DMAP1 (DNA methyltransferase 1-associated protein 1) in Homo sapiens (entries 1 to 235 of 471)

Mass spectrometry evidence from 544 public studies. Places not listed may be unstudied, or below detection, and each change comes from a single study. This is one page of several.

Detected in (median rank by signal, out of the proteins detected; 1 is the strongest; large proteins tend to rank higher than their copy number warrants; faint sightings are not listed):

LPS141 cells; #580 of 6600 (1 study)
SK-MEL-2 cells; #830 of 6600 (1 study)
HLE-B3 cells; #890 of 4600 (1 study)
B cells; #950 of 4900 (2 studies, 730 to 1200)
spleen; #990 of 3200 (1 study)
neurons; #1400 of 5800 (1 study)
Flp-In T-REx 293 cells; #1700 of 8300 (1 study)
double-positive cells; #1400 of 5800 (1 study)
embryoid bodies; #1700 of 7200 (1 study)
iPSC-derived neuronal cells; #1700 of 7600 (1 study)
DAOY cells; #1700 of 7000 (1 study)
Huh7 cells (Homo sapiens with MERS coronavirus); #1700 of 6900 (1 study)
RC-K8 cells; #1900 of 7800 (1 study)
iPSC-derived neural cells; #2000 of 8300 (1 study)
TEX cells; #1900 of 6800 (1 study)
T-ALL cells; #2000 of 7500 (1 study)
BT-20 cells; #2100 of 8100 (1 study)
293T cells; #2100 of 7600 (1 study)
TT cells; #2200 of 8100 (1 study)
K029A cells; #2000 of 6600 (1 study)
293T cells (Homo sapiens with Severe acute respiratory syndrome coronavirus 2); #2200 of 7600 (1 study)
cancer cell lines; #2100 of 6900 (2 studies, 1900 to 2400)
LNCaP AI cells; #2100 of 6700 (1 study)
SeAx cells; #1500 of 3500 (1 study)
TIG-3 cells; #2100 of 6700 (1 study)
neural progenitor cells; #2200 of 7300 (3 studies, 1800 to 3300)
SEM cells; #2300 of 8100 (1 study)
KYSE-270 cells; #2400 of 8300 (1 study)
mobilized peripheral blood CD34+ cells; #2400 of 8300 (1 study)
HEK293 Flp-In cells; #2500 of 8400 (1 study)
leukemic stem/progenitor cells; #2400 of 7800 (1 study)
NCI-H1568 cells; #2300 of 7200 (1 study)
fibroblasts (Homo sapiens with Murine respirovirus); #2300 of 7300 (1 study)
iPSC-derived cardiomyocytes; #2500 of 8600 (2 studies, 1700 to 3300)
MCF7 and T47D cells; #2400 of 7400 (1 study)
COR-L24 cells; #2600 of 8500 (1 study)
NCI-H660 cells; #2700 of 9500 (1 study)
Huh7 cells (Homo sapiens with SARS coronavirus); #2300 of 6500 (1 study)
MD55A3 cells; #2500 of 7700 (1 study)
blood neutrophils; #1800 of 4000 (3 studies, 1500 to 3300)
NALM-6 cells; #2600 of 8100 (1 study)
CD34+ hematopoietic stem/progenitor cells; #2400 of 7000 (1 study)
T-REx-293 cells; #2700 of 8900 (1 study)
AMO-1 cells; #1500 of 2600 (1 study)
colorectal cancer organoids; #2300 of 6200 (1 study)
CD4+ T cells; #2500 of 7700 (2 studies, 1500 to 3600)
GP2d cells; #2300 of 6200 (1 study)
brain organoids (Homo sapiens with Oropouche virus); #2100 of 5200 (1 study)
MM.1S cells; #2200 of 5900 (5 studies, 2200 to 3800)
OVCAR-8 cells; #2400 of 6600 (1 study)
Huh7 cells; #2600 of 7500 (8 studies, middle half 2100 to 3200)
KM12 cells; #2200 of 5500 (2 studies, 1900 to 2500)
SW1990 cells; #2500 of 7000 (1 study)
CD8+ CAR-T cells; #2400 of 6400 (1 study)
SK-MEL-28 cells; #3100 of 11000 (1 study)
neural stem cells; #2800 of 8400 (2 studies, 2400 to 3100)
Hep3B2.1-7 cells; #2500 of 6600 (1 study)
PSN1 cells; #2900 of 8900 (1 study)
iPSC-derived cardiac cells; #2500 of 6800 (1 study)
retinal pigment epithelium; #2600 of 7100 (1 study)
SNU-423 cells; #2500 of 6600 (1 study)
telencephalic organoids; #2400 of 5900 (1 study)
KMS-34 cells; #2100 of 4700 (1 study)
skin tumor; #2500 of 6500 (1 study)
SU.86.86 cells; #2800 of 7900 (1 study)
iPSC-derived midbrain progenitor cells; #2600 of 6700 (1 study)
HEK293 cells; #2600 of 7100 (31 studies, middle half 2200 to 3100)
Jurkat cells; #2600 of 6800 (11 studies, middle half 2500 to 2900)
fibroblasts; #2700 of 7500 (2 studies, 2300 to 3200)
cultured breast cell line; #2600 of 6900 (1 study)
embryonic stem cells; #2700 of 7200 (5 studies, 2400 to 4800)
naive pluripotent stem cells; #2100 of 4300 (1 study)
KBM-7 cells; #2800 of 7500 (1 study)
A549 cells (Homo sapiens with Influenza A virus); #3000 of 8600 (3 studies, 1500 to 3300)
tonsil; #2300 of 5000 (1 study)
Huh7 cells (Homo sapiens with Severe acute respiratory syndrome coronavirus 2); #2500 of 5900 (2 studies, 2200 to 2700)
Merkel cell carcinoma xenograft tumor (Homo sapiens with Mus musculus); #3400 of 11000 (1 study)
LM2 cells; #2800 of 7400 (1 study)
HT-1080 cells; #2900 of 8200 (3 studies, 2600 to 3700)
H460 cells; #2600 of 6500 (1 study)
PEO1 cells; #2600 of 6300 (1 study)
prostate cancer cells; #3200 of 9600 (1 study)
liver; #2600 of 6300 (2 studies, 840 to 4400)
HAP1 cells; #2800 of 7200 (8 studies, middle half 2500 to 3900)
MCF-7 cells; #2800 of 6900 (15 studies, middle half 2100 to 3200)
JJN-3 cells; #3100 of 8400 (1 study)
A549-ACE2 cells; #2500 of 5700 (2 studies, 2100 to 3000)
ventricular zone; #1700 of 2600 (1 study)
2-cell embryo; #2600 of 6100 (1 study)
OVCAR-3 cells; #3100 of 8700 (2 studies, 2600 to 3700)
SW1463 cells; #3100 of 8600 (1 study)
frontal lobe; #1800 of 3000 (1 study)
MEL202 R625G-DEG cells; #3000 of 7900 (1 study)
U-937 cells; #2600 of 5800 (5 studies, 2400 to 3600)
LS180 cells; #3500 of 11000 (1 study)
NB1 cells; #3100 of 8300 (2 studies, 2500 to 3700)
CD4+CCR6+ T cells; #2400 of 5000 (1 study)
acute myeloid leukemia cells; #2200 of 4300 (1 study)
A549-ACE2 cells (Homo sapiens with Severe acute respiratory syndrome coronavirus 2); #2600 of 5700 (2 studies, 2200 to 3000)
AML cells; #2600 of 5700 (3 studies, 2200 to 2800)
U2OS cells; #2800 of 6700 (11 studies, middle half 2400 to 3900)
1BR3-hTERT cells; #3000 of 7400 (1 study)
valve interstitial cells; #3000 of 7600 (1 study)
cortical plate; #1800 of 2600 (1 study)
NCI-H929 cells; #3200 of 8500 (1 study)
SF188 cells; #1800 of 2800 (1 study)
germinal vesicle oocytes; #2700 of 6000 (1 study)
ACH-3P cells; #1800 of 2600 (1 study)
pancreatic cancer cells; #2800 of 6300 (3 studies, 2300 to 2900)
HEK293T cells; #3000 of 7000 (23 studies, middle half 2000 to 3400)
stem cell-derived islets; #2400 of 4700 (1 study)
K562 cells; #3000 of 7000 (15 studies, middle half 2600 to 3300)
OPM-2 cells; #3200 of 8100 (1 study)
iPSC-derived microglia; #2900 of 6700 (2 studies, 2500 to 3300)
LP-1 cells; #3200 of 8100 (1 study)
MV4-11 cells; #2800 of 6300 (6 studies, 2500 to 3700)
medulloblastoma tumor; #3300 of 8300 (1 study)
medulloblastoma; #3200 of 7700 (2 studies, 3100 to 3200)
cerebral organoids; #3100 of 7200 (4 studies, 2500 to 4300)
SK-MEL-147 cells; #3200 of 8000 (1 study)
SNU-C5 cells (Homo sapiens with Escherichia coli); #3500 of 9100 (1 study)
breast; #2800 of 5900 (1 study)
HT-29 cells; #3300 of 8300 (4 studies, 2700 to 3700)
monocytes; #2100 of 3400 (1 study)
ARPE-19 cells; #3300 of 8300 (1 study)
neutrophils; #2000 of 2900 (3 studies, 1500 to 3500)
HMC3 cells; #3300 of 8100 (2 studies, 2900 to 3600)
HMy2.C1R cells; #3200 of 7700 (1 study)
HepG2 cells; #3200 of 7400 (14 studies, middle half 2500 to 3500)
iPSC-derived neurons; #3200 of 7500 (4 studies, 2700 to 4100)
CD4+ CAR-T cells; #2600 of 5100 (1 study)
KCNR cells; #3400 of 8700 (1 study)
A549-hACE2 cells (Homo sapiens with Severe acute respiratory syndrome coronavirus 2); #3000 of 6700 (1 study)
OV231 cells; #3100 of 7200 (1 study)
exocrine pancreas parenchyma; #2800 of 5900 (1 study)
A549-hACE2 cells; #3000 of 6700 (1 study)
LS174T cells; #2900 of 6000 (1 study)
MOLM-13 cells; #3200 of 7600 (2 studies, 2900 to 3600)
HEK293A cells; #2500 of 4400 (1 study)
SNU-C5 cells; #3300 of 8000 (1 study)
foreskin fibroblasts; #3200 of 7200 (1 study)
cardiac organoids; #2700 of 5100 (2 studies, 870 to 4500)
A549 cells (Homo sapiens with Simian adenovirus Y25 with Severe acute respiratory syndrome coronavirus 2); #3000 of 6400 (1 study)
1321N1 cells; #3900 of 11000 (1 study)
HPB-ALL cells; #2100 of 3200 (1 study)
MOLT-4 cells; #2800 of 5600 (2 studies, 2300 to 3300)
monocyte-derived macrophages; #2800 of 5500 (2 studies, 2400 to 3200)
trophectoderm-like cells; #3500 of 8600 (1 study)
testis; #2900 of 5700 (1 study)
iPSC-derived cortical neurons; #2800 of 5500 (2 studies, 2200 to 3500)
N/TERT-1 keratinocytes; #3200 of 6900 (1 study)
MNT-1 cells; #2900 of 5800 (2 studies, 2400 to 3400)
HaCaT cells; #3500 of 8400 (3 studies, 3300 to 3700)
OCI-AML3 cells; #2500 of 4300 (3 studies, 2000 to 3500)
MAST109 cells; #3600 of 8700 (1 study)
THP-1 cells; #3000 of 6100 (10 studies, middle half 2600 to 3200)
CaOV3 cells; #2700 of 5000 (1 study)
OCI-Ly1 cells; #3400 of 7900 (1 study)
naive T cells; #2800 of 5400 (1 study)
granulosa cells; #2900 of 5700 (1 study)
MIA PaCa-2 cells; #3200 of 6800 (5 studies, 2800 to 3400)
differentiated neural progenitor cells; #3000 of 5900 (1 study)
NCI-H1975 cells; #3500 of 7900 (1 study)
U1 cells (Homo sapiens with Human immunodeficiency virus 1); #3100 of 6400 (1 study)
SaOS-2 cells; #3300 of 7000 (1 study)
iPSC-derived dopaminergic neurons; #3600 of 8800 (1 study)
T2 cells; #2700 of 4700 (1 study)
BLM cells; #3400 of 7700 (1 study)
HCT116 cells; #3200 of 6700 (16 studies, middle half 2800 to 4300)
SK-N-BE(2) cells; #3200 of 6600 (2 studies, 2800 to 3500)
T24 cells; #3500 of 7700 (2 studies, 3000 to 3900)
fibroblasts (Homo sapiens with human cytomegalovirus); #3200 of 6600 (1 study)
EA.hy926 cells; #3500 of 7900 (2 studies, 2700 to 4300)
gastric cancer cell lines; #3400 of 7500 (1 study)
RPMI-8226 cells; #3100 of 6200 (2 studies)
RS4;11 cells; #3000 of 5800 (1 study)
HD-MB03 cells; #2600 of 4300 (2 studies, 2300 to 3000)
BT-549 cells; #3400 of 7200 (2 studies, 3300 to 3400)
colon organoids; #3500 of 7500 (1 study)
peripheral blood AML blasts; #3000 of 5500 (1 study)
ovarian tumor; #3600 of 8100 (2 studies, 3500 to 3800)
ERα-CALUX cells; #2800 of 4700 (1 study)
glioma stem cells; #3700 of 8500 (2 studies, 3500 to 4000)
SH-SY5Y cells; #3500 of 7500 (11 studies, middle half 3100 to 3900)
peripheral blood mononuclear cells; #3200 of 6300 (3 studies, 2400 to 3600)
cultured cancer cells; #3700 of 8300 (1 study)
PANC-1 cells; #3400 of 7200 (4 studies, 1900 to 4000)
A375 cells; #3300 of 6800 (7 studies, 1900 to 4700)
T cells; #3000 of 5400 (1 study)
Ishikawa cells; #3000 of 5400 (2 studies, 2300 to 3700)
H441 cells; #3600 of 7700 (2 studies)
MDA-MB-468 cells; #3800 of 8800 (2 studies, 3400 to 4200)
SK-N-BE(2) cells (Homo sapiens with Human alphaherpesvirus 3); #3000 of 5600 (1 study)
Kasumi-1 cells; #2900 of 5000 (2 studies, 2100 to 3700)
bone marrow plasma cells; #3200 of 5900 (1 study)
U-87 MG cells; #3600 of 7900 (2 studies, 3400 to 3900)
HFFF-TERT fibroblasts (Homo sapiens with Human betaherpesvirus 5); #3400 of 7000 (2 studies)
A375R cells; #3100 of 5600 (1 study)
cervical squamous cell carcinoma cells; #3300 of 6300 (1 study)
VL-17A cells; #3200 of 6100 (1 study)
UT-7 cells; #3200 of 5900 (1 study)
pluripotent stem cells; #3100 of 5600 (1 study)
KM12C cells; #3400 of 6800 (1 study)
Hs 578T cells; #3100 of 5500 (1 study)
NT2-D1 cells; #2900 of 4800 (1 study)
HaCaT cells (Homo sapiens with Human alphaherpesvirus 1); #3200 of 5800 (1 study)
OVSAHO cells; #3000 of 5000 (1 study)
A673 cells; #3400 of 6300 (1 study)
blastocyst; #3200 of 5800 (1 study)
osteosarcoma cells; #3600 of 7100 (1 study)
peripheral blood leukemia cells; #3200 of 5600 (3 studies, 3100 to 3300)
pluripotent stem cell-derived neurons; #2700 of 4100 (1 study)
AML blasts; #3000 of 5000 (1 study)
SK-OV-3 cells; #2600 of 3900 (1 study)
giant cell tumor of bone cells; #3600 of 7000 (1 study)
HL-60 cells; #3200 of 5700 (3 studies, 2500 to 3700)
SW620 cells; #3500 of 6800 (3 studies, 3200 to 4500)
NCI-H292 cells; #3300 of 6000 (1 study)
patient-derived tumoroids; #3500 of 6600 (1 study)
melanoma cells; #3700 of 7400 (1 study)
PC-3 cells; #3700 of 7500 (4 studies, 2900 to 5300)
cancer-associated fibroblasts; #3400 of 6400 (1 study)
colon cancer cells; #3300 of 6100 (1 study)
HSMM-C3 cells; #2800 of 4100 (1 study)
DLD-1 cells; #4100 of 8900 (3 studies, 3200 to 4100)
VCaP cells; #3400 of 6300 (2 studies, 3000 to 3800)
Caco-2 cells; #3300 of 5800 (2 studies, 2700 to 3900)
lymphoma cell lines; #4100 of 9100 (1 study)
HEL cells; #3200 of 5500 (1 study)
NIH:OVCAR-3 cells; #3000 of 4900 (1 study)
AC16 cells; #3500 of 6500 (2 studies, 3000 to 3900)
22Rv1 cells; #3300 of 6000 (5 studies, 2800 to 4200)
Ramos cells; #3500 of 6600 (1 study)
BT-474 cells; #3900 of 8000 (2 studies, 3700 to 4000)
A549 cells; #3700 of 7300 (17 studies, middle half 3000 to 4200)